# NDUFV2 NADH dehydrogenase [ubiquinone] flavoprotein 2, mitochondrial, Bos taurus

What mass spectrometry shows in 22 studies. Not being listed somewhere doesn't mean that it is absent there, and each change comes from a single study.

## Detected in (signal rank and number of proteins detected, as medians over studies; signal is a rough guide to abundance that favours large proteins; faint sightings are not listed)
- kidney  rank 540 of 5200 (1 study)
- arcuate nucleus  rank 510 of 4300 (1 study)
- sperm  rank 340 of 1700 (3 studies, 200 to 340)
- skeletal muscle  rank 320 of 940 (1 study)
- testis  rank 960 of 4400 (1 study)
- cerebral cortex  rank 520 of 1200 (1 study)
- 4-6 cell embryo  rank 620 of 1600 (1 study)
- granulosa cells  rank 1000 of 4100 (1 study)
- corpus luteum  rank 680 of 1700 (1 study)
- rumen epithelium  rank 900 of 3000 (1 study)
- embryo  rank 690 of 1700 (1 study)
- cumulus cells  rank 900 of 2100 (1 study)
- 8-12 cell embryo  rank 860 of 1600 (1 study)
- blastocyst  rank 1100 of 2200 (2 studies, 770 to 1400)
- endometrial epithelial cells  rank 1000 of 1700 (1 study)
- anterior pituitary  rank 1600 of 3800 (1 study)
- MDBK cells (Bos taurus with Caprine alphaherpesvirus 1)  rank 1900 of 3100 (1 study)
- MDBK cells  rank 2000 of 3100 (1 study)

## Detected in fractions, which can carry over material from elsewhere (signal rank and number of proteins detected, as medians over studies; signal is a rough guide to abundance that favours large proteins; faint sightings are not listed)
- heart, mitochondria  rank 27 of 3500 (1 study)
- retinal rod outer segment discs, membranes  rank 91 of 380 (1 study)
- rod outer segments, membranes  rank 300 of 2900 (1 study)

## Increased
- corpus luteum of German Fleckvieh dairy cows | estrous cycle day 8-12 vs day 5-7 | 1.7x (n=8)
- primary bovine myoblast lines derived from skeletal muscle and expanded in culture | conventional differentiation medium vs undifferentiated myoblasts in myoblast medium | 1.9x (n=2)

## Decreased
- corpus luteum of German Fleckvieh dairy cows | pregnancy month >7 vs month 1-2 | 3.5x (n=8)